# Triticum aestivum LOC123098902 – Glutathione transferase

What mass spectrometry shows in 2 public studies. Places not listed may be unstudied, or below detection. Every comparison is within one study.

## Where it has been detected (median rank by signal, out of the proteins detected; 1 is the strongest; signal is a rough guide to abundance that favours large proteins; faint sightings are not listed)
• root	#1600 of 6100 (1 study)
• leaf	#2400 of 4100 (1 study)

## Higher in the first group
• leaves of hydroponically grown wheat seedlings (cultivar Leningradskaya 6); drought (20% PEG-6000, 8 days) vs control: 1.5× (n=3)